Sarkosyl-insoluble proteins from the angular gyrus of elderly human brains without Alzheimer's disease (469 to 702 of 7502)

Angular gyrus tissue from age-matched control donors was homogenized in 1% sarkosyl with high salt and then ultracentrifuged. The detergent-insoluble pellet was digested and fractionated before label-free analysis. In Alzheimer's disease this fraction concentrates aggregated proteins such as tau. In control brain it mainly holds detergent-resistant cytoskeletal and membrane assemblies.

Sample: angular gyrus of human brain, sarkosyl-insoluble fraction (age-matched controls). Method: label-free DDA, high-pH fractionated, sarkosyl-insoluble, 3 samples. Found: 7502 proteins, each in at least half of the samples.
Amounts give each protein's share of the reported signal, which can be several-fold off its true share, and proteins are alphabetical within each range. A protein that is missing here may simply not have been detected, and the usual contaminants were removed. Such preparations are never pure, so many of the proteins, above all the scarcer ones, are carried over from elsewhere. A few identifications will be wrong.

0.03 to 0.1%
gene	name	known location
A0A0B4J2D5	Putative glutamine amidotransferase-like class 1 domain-containing protein 3B, mitochondrial	
AARS1	Alanine--tRNA ligase, cytoplasmic	cytoplasm and nucleus
ACAA2	3-ketoacyl-CoA thiolase, mitochondrial	mitochondrion
ACOT8	Acyl-coenzyme A thioesterase 8	peroxisome
ACOX1	Peroxisomal acyl-coenzyme A oxidase 1	peroxisome
ACTN2	Alpha-actinin-2	cytoplasm and myofibril
ADD2	Beta-adducin	cytoplasm and cytoskeleton
ADD3	Gamma-adducin	cytoplasm and cytoskeleton
AKR1A1	Aldo-keto reductase family 1 member A1	cytoplasm and cytosol
ANXA7	Annexin A7	
AP3B2	AP-3 complex subunit beta-2	cytoplasmic vesicle and clathrin-coated vesicle membrane
AP3M1	AP-3 complex subunit mu-1	Golgi and cytoplasmic vesicle membrane
APMAP	Adipocyte plasma membrane-associated protein	membrane
APOD	Apolipoprotein D	secreted
ARFGAP2	ADP-ribosylation factor GTPase-activating protein 2	cytoplasm and Golgi
ARHGEF11	Rho guanine nucleotide exchange factor 11	cytoplasm and membrane
ARHGEF12	Rho guanine nucleotide exchange factor 12	cytoplasm and membrane
ASRGL1	Isoaspartyl peptidase/L-asparaginase	cytoplasm
ATP2B1	Plasma membrane calcium-transporting ATPase 1	cell membrane and basolateral cell membrane
ATP2B3	Plasma membrane calcium-transporting ATPase 3	cell membrane and presynaptic cell membrane
ATP5F1C	ATP synthase F(1) complex subunit gamma, mitochondrial	mitochondrion
ATP6V1D	V-type proton ATPase subunit D	membrane and cytoplasmic vesicle
ATP9A	Probable phospholipid-transporting ATPase IIA	early endosome membrane and recycling endosome membrane
AUH	Methylglutaconyl-CoA hydratase, mitochondrial	mitochondrion
BDH2	Dehydrogenase/reductase SDR family member 6	cytoplasm
CA1	Carbonic anhydrase 1	cytoplasm
CAMKK2	Calcium/calmodulin-dependent protein kinase kinase 2	nucleus and cytoplasm
CAP1	Adenylyl cyclase-associated protein 1	cell membrane
CAP2	Adenylyl cyclase-associated protein 2	cell membrane
CCT2	T-complex protein 1 subunit beta	cytoplasm
CCT4	T-complex protein 1 subunit delta	cytoplasm and melanosome
CCT5	T-complex protein 1 subunit epsilon	cytoplasm and cytoskeleton
CCT6A	T-complex protein 1 subunit zeta	cytoplasm
CDC42	Cell division control protein 42 homolog	cell membrane and cytoplasm
CHL1	Neural cell adhesion molecule L1-like protein	cell membrane and secreted
CMPK1	UMP-CMP kinase	nucleus and cytoplasm
CNKSR2	Connector enhancer of kinase suppressor of ras 2	cytoplasm and membrane
CORO1C	Coronin-1C	cell membrane and cell projection
COX5B	Cytochrome c oxidase subunit 5B, mitochondrial	mitochondrion
CPLX2	Complexin-2	cytoplasm and cytosol
CPNE6	Copine-6	cytoplasm and cell membrane
CRAT	Carnitine O-acetyltransferase	endoplasmic reticulum and peroxisome
CSRP1	Cysteine and glycine-rich protein 1	nucleus
CTNNA2	Catenin alpha-2	cell membrane and cytoplasm
CTNNB1	Catenin beta-1	cytoplasm and nucleus
CYB5R3	NADH-cytochrome b5 reductase 3	endoplasmic reticulum and mitochondrion
CYC1	Cytochrome c1, heme protein, mitochondrial	mitochondrion
CYFIP2	Cytoplasmic FMR1-interacting protein 2	cytoplasm and nucleus
DARS1	Aspartate--tRNA ligase, cytoplasmic	cytoplasm and cytosol
DCTN4	Dynactin subunit 4	cytoplasm and cytoskeleton
DGKB	Diacylglycerol kinase beta	postsynaptic cell membrane and cell membrane
DHX30	ATP-dependent RNA helicase DHX30	cytoplasm and mitochondrion
DLG3	Disks large homolog 3	
DLGAP3	Disks large-associated protein 3	cell membrane and postsynaptic density
DLST	Dihydrolipoyllysine-residue succinyltransferase component of 2-oxoglutarate dehydrogenase complex, mitochondrial	mitochondrion and nucleus
DNAJC11	DnaJ homolog subfamily C member 11	mitochondrion
DOCK3	Dedicator of cytokinesis protein 3	cytoplasm
EEF1A2	Elongation factor 1-alpha 2	endoplasmic reticulum
EEF1D	Elongation factor 1-delta	nucleus
EHD3	EH domain-containing protein 3	recycling endosome membrane and cell membrane
EIF3A	Eukaryotic translation initiation factor 3 subunit A	cytoplasm
EPB41L2	Band 4.1-like protein 2	cytoplasm and cytoskeleton
ESD	S-formylglutathione hydrolase	cytoplasm and cytoplasmic vesicle
ETFB	Electron transfer flavoprotein subunit beta	mitochondrion
FAM171A2	Protein FAM171A2	membrane
FAM171B	Protein FAM171B	cytoplasmic granule and membrane
FAT3	Protocadherin Fat 3	membrane
FBXO41	F-box only protein 41	
FH	Fumarate hydratase, mitochondrial	mitochondrion and cytoplasm
FLRT2	Leucine-rich repeat transmembrane protein FLRT2	cell membrane and endoplasmic reticulum
FTH1	Ferritin heavy chain	cytoplasm and lysosome
FUBP3	Far upstream element-binding protein 3	nucleus
GABRA1	Gamma-aminobutyric acid receptor subunit alpha-1	postsynaptic cell membrane and cell membrane
GAD1	Glutamate decarboxylase 1	
GARS1	Glycine--tRNA ligase	cytoplasm and cell projection
GDA	Guanine deaminase	
GIT1	ARF GTPase-activating protein GIT1	cytoplasm and synapse
GLO1	Lactoylglutathione lyase	
GNAO1	Guanine nucleotide-binding protein G(o) subunit alpha	cell membrane and membrane
GPHN	Gephyrin	postsynaptic cell membrane and cell membrane
GPM6A	Neuronal membrane glycoprotein M6-a	cell membrane and cell projection
GPSM1	G-protein-signaling modulator 1	cytoplasm and cytosol
GRIA3	Glutamate receptor 3	cell membrane and postsynaptic cell membrane
GSN	Gelsolin	cytoplasm and cytoskeleton
GSTK1	Glutathione S-transferase kappa 1	peroxisome
HADHB	Trifunctional enzyme subunit beta, mitochondrial	mitochondrion and endoplasmic reticulum
HBB	Hemoglobin subunit beta	
HIBADH	3-hydroxyisobutyrate dehydrogenase, mitochondrial	mitochondrion
HNRNPA3	Heterogeneous nuclear ribonucleoprotein A3	nucleus
HNRNPD	Heterogeneous nuclear ribonucleoprotein D0	nucleus and cytoplasm
HNRNPH2	Heterogeneous nuclear ribonucleoprotein H2	nucleus and nucleoplasm
HNRNPL	Heterogeneous nuclear ribonucleoprotein L	nucleus and nucleoplasm
HNRNPUL1	Heterogeneous nuclear ribonucleoprotein U-like protein 1	nucleus
HP	Haptoglobin	secreted
HP1BP3	Heterochromatin protein 1-binding protein 3	nucleus and chromosome
HSD17B10	3-hydroxyacyl-CoA dehydrogenase type-2	mitochondrion
HSP90AA1	Heat shock protein HSP 90-alpha	nucleus and cytoplasm
HSPA1A	Heat shock 70 kDa protein 1A	cytoplasm and nucleus
HSPH1	Heat shock protein 105 kDa	cytoplasm
HTT	Huntingtin	cytoplasm and nucleus
IGHA1	Immunoglobulin heavy constant alpha 1	secreted and cell membrane
IGHG1	Immunoglobulin heavy constant gamma 1	secreted and cell membrane
IGKC	Immunoglobulin kappa constant	secreted and cell membrane
ILF2	Interleukin enhancer-binding factor 2	nucleus and nucleolus
IQSEC3	IQ motif and SEC7 domain-containing protein 3	cytoplasm and postsynaptic density
ITGB1	Integrin beta-1	cell membrane and cell projection
ITSN1	Intersectin-1	endomembrane system and synapse
LAMA5	Laminin subunit alpha-5	secreted and extracellular space
LARS1	Leucine--tRNA ligase, cytoplasmic	cytoplasm
LGALS3BP	Galectin-3-binding protein	secreted and extracellular space
LGI1	Leucine-rich glioma-inactivated protein 1	secreted and synapse
LMNB2	Lamin-B2	nucleus
LRP1B	Low-density lipoprotein receptor-related protein 1B	membrane
LRRC7	Leucine-rich repeat-containing protein 7	cytoplasm and postsynaptic density
LRSAM1	E3 ubiquitin-protein ligase LRSAM1	cytoplasm
LSAMP	Limbic system-associated membrane protein	cell membrane
MADD	MAP kinase-activating death domain protein	cell membrane and cytoplasm
MAG	Myelin-associated glycoprotein	cell membrane and membrane raft
MAP6	Microtubule-associated protein 6	cytoplasm and cytoskeleton
MAPRE3	Microtubule-associated protein RP/EB family member 3	cytoplasm and cytoskeleton
MAST3	Microtubule-associated serine/threonine-protein kinase 3	cytoplasm
MCCC2	Methylcrotonoyl-CoA carboxylase beta chain, mitochondrial	mitochondrion
ME3	NADP-dependent malic enzyme, mitochondrial	mitochondrion
MGST3	Glutathione S-transferase 3, mitochondrial	mitochondrion
MICAL3	[F-actin]-monooxygenase MICAL3	cytoplasm and cell cortex
MMUT	Methylmalonyl-CoA mutase, mitochondrial	mitochondrion and cytoplasm
MOG	Myelin-oligodendrocyte glycoprotein	cell membrane
MPP2	MAGUK p55 subfamily member 2	cytoplasm and cytoskeleton
MYO1B	Unconventional myosin-Ib	
MYO1C	Unconventional myosin-Ic	cytoplasm and nucleus
MYOF	Myoferlin	cell membrane and nucleus
NBAS	NBAS subunit of NRZ tethering complex	cytoplasm and endoplasmic reticulum
NCAM1	Neural cell adhesion molecule 1	cell membrane and secreted
NCAM2	Neural cell adhesion molecule 2	cell membrane
NCEH1	Neutral cholesterol ester hydrolase 1	cell membrane and microsome
NCL	Nucleolin	nucleus and nucleolus
NDRG2	Protein NDRG2	cytoplasm and perinuclear region
NDUFA6	NADH dehydrogenase [ubiquinone] 1 alpha subcomplex subunit 6	mitochondrion
NDUFB4	NADH dehydrogenase [ubiquinone] 1 beta subcomplex subunit 4	mitochondrion
NDUFB6	NADH dehydrogenase [ubiquinone] 1 beta subcomplex subunit 6	mitochondrion
NF1	Neurofibromin	nucleus and nucleolus
NID1	Nidogen-1	secreted and extracellular space
NIPSNAP1	Protein NipSnap homolog 1	mitochondrion
NIPSNAP3A	Protein NipSnap homolog 3A	cytoplasm and cytosol
NME3	Nucleoside diphosphate kinase 3	mitochondrion and cytoplasm
NPTN	Neuroplastin	cell membrane and postsynaptic density
NRXN1	Neurexin-1	presynaptic cell membrane
NT5E	5'-nucleotidase	cell membrane
PACSIN1	Protein kinase C and casein kinase substrate in neurons protein 1	cytoplasm and cell projection
PAICS	Bifunctional phosphoribosylaminoimidazole carboxylase/phosphoribosylaminoimidazole succinocarboxamide synthetase	
PALS2	Protein PALS2	membrane
PANK4	4'-phosphopantetheine phosphatase	cytoplasm
PARP1	Poly [ADP-ribose] polymerase 1	chromosome and nucleus
PARP4	Protein mono-ADP-ribosyltransferase PARP4	cytoplasm and nucleus
PCBP1	Poly(rC)-binding protein 1	nucleus and cytoplasm
PCYOX1	Prenylcysteine oxidase 1	lysosome
PIP4K2B	Phosphatidylinositol 5-phosphate 4-kinase type-2 beta	endoplasmic reticulum and cell membrane
PITPNM3	Membrane-associated phosphatidylinositol transfer protein 3	endomembrane system
PLCL1	Inactive phospholipase C-like protein 1	cytoplasm
PLEKHA5	Pleckstrin homology domain-containing family A member 5	cytoplasm
PLIN4	Perilipin-4	cell membrane and cytoplasm
PMVK	Phosphomevalonate kinase	cytoplasm and cytosol
PPFIA3	Liprin-alpha-3	cytoplasm and cytoplasmic vesicle
PRDX2	Peroxiredoxin-2	cytoplasm
PREP	Prolyl endopeptidase	cytoplasm
PRKCE	Protein kinase C epsilon type	cytoplasm and cytoskeleton
PROX1	Prospero homeobox protein 1	nucleus
PSD	PH and SEC7 domain-containing protein 1	cell membrane and cell projection
PSMA3	Proteasome subunit alpha type-3	cytoplasm and nucleus
PSMD3	26S proteasome non-ATPase regulatory subunit 3	
PTPN23	Tyrosine-protein phosphatase non-receptor type 23	nucleus and cytoplasm
PTPRS	Receptor-type tyrosine-protein phosphatase S	cell membrane and cell projection
PYGM	Glycogen phosphorylase, muscle form	
RAB18	Ras-related protein Rab-18	endoplasmic reticulum and Golgi
RANBP2	E3 SUMO-protein ligase RanBP2	nucleus and nuclear pore complex
RAPGEF2	Rap guanine nucleotide exchange factor 2	cytoplasm and perinuclear region
RAPGEF4	Rap guanine nucleotide exchange factor 4	cytoplasm and membrane
RIMS1	Regulating synaptic membrane exocytosis protein 1	cell membrane and synapse
RPL22	Large ribosomal subunit protein eL22	cytoplasm
RPL35	Large ribosomal subunit protein uL29	cytoplasm
RPL4	Large ribosomal subunit protein uL4	cytoplasm
RPL7	Large ribosomal subunit protein uL30	cytoplasm
RPL7A	Large ribosomal subunit protein eL8	cytoplasm
RPS11	Small ribosomal subunit protein uS17	cytoplasm and nucleus
RPS6	Small ribosomal subunit protein eS6	cytoplasm and nucleus
RTCB	RNA-splicing ligase RtcB homolog	nucleus and cytoplasm
RUFY3	Protein RUFY3	cytoplasm and endomembrane system
SCAI	Protein SCAI	membrane and nucleus
SDHB	Succinate dehydrogenase [ubiquinone] iron-sulfur subunit, mitochondrial	mitochondrion
SEPTIN5	Septin-5	cytoplasm and cytoskeleton
SGIP1	SH3-containing GRB2-like protein 3-interacting protein 1	membrane and clathrin-coated pit
SH2D5	SH2 domain-containing protein 5	postsynaptic density
SH3GLB2	Endophilin-B2	cytoplasm
SHANK1	SH3 and multiple ankyrin repeat domains protein 1	cytoplasm and postsynaptic density
SHC3	SHC-transforming protein 3	
SIPA1L1	Signal-induced proliferation-associated 1-like protein 1	cytoplasm and cytoskeleton
SIRT5	NAD-dependent protein deacylase sirtuin-5, mitochondrial	mitochondrion and cytoplasm
SLC12A5	Solute carrier family 12 member 5	cell membrane and cell projection
SLC3A2	Amino acid transporter heavy chain SLC3A2	apical cell membrane and cell membrane
SLC44A1	Choline transporter-like protein 1	cell membrane and mitochondrion
SLC6A1	Sodium- and chloride-dependent GABA transporter 1	cell membrane and presynapse
SNCA	Alpha-synuclein	cytoplasm and membrane
SNCB	Beta-synuclein	cytoplasm
SNTA1	Alpha-1-syntrophin	cell membrane and sarcolemma
SNX27	Sorting nexin-27	early endosome membrane and cytoplasm
SNX3	Sorting nexin-3	early endosome and cytoplasmic vesicle
SRGAP3	SLIT-ROBO Rho GTPase-activating protein 3	
STAT1	Signal transducer and activator of transcription 1-alpha/beta	cytoplasm and nucleus
STRAP	Serine-threonine kinase receptor-associated protein	cytoplasm and nucleus
STX1B	Syntaxin-1B	membrane and nucleus
STXBP5L	Syntaxin-binding protein 5-like	cytoplasm and cell membrane
SYNCRIP	Heterogeneous nuclear ribonucleoprotein Q	cytoplasm and microsome
SYT12	Synaptotagmin-12	cytoplasmic vesicle and secretory vesicle
TAGLN	Transgelin	cytoplasm
TECPR1	Tectonin beta-propeller repeat-containing protein 1	cytoplasmic vesicle and autophagosome membrane
TENM3	Teneurin-3	cell membrane and cell projection
TFRC	Transferrin receptor protein 1	cell membrane and melanosome
THNSL1	Threonine synthase-like 1	
TNS1	Tensin-1	cell surface and cell junction
TOMM70	Mitochondrial import receptor subunit TOM70	mitochondrion
TP53BP1	TP53-binding protein 1	nucleus and chromosome
TPP2	Tripeptidyl-peptidase 2	cytoplasm and nucleus
TRAP1	Heat shock protein 75 kDa, mitochondrial	mitochondrion
TRIM3	Tripartite motif-containing protein 3	cytoplasm and early endosome
UBE2N	Ubiquitin-conjugating enzyme E2 N	nucleus and cytoplasm
UNC13A	Protein unc-13 homolog A	cytoplasm and cell membrane
USP7	Ubiquitin carboxyl-terminal hydrolase 7	nucleus and cytoplasm
VARS1	Valine--tRNA ligase	
VAT1	Synaptic vesicle membrane protein VAT-1 homolog	cytoplasm and mitochondrion
VPS52	Vacuolar protein sorting-associated protein 52 homolog	Golgi and endosome membrane
WDR1	WD repeat-containing protein 1	cytoplasm and cytoskeleton
XRCC5	X-ray repair cross-complementing protein 5	nucleus and nucleolus
XRCC6	X-ray repair cross-complementing protein 6	nucleus and chromosome
ZFYVE1	Zinc finger FYVE domain-containing protein 1	Golgi and endoplasmic reticulum